**CHLRE_16g681850v5 (Uridine kinase), Chlamydomonas reinhardtii**

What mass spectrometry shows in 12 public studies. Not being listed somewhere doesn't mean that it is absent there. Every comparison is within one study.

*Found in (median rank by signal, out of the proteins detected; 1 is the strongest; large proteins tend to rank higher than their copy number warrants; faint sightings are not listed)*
cultured cells	rank 1400 of 2900 (12 studies, middle half 870 to 1500)

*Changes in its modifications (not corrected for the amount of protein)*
S6 phosphorylation (CHLRE_16g681850v5): PetD ΔN vs wild type, in Chlamydomonas reinhardtii cells: 1.7× higher (n=4)
S8 phosphorylation (CHLRE_16g681850v5): PetD ΔN vs wild type, in Chlamydomonas reinhardtii cells: 1.7× higher (n=4)
T57 phosphorylation (CHLRE_16g681850v5): PetD ΔN vs wild type, in Chlamydomonas reinhardtii cells: quantified only in PetD ΔN (n=4)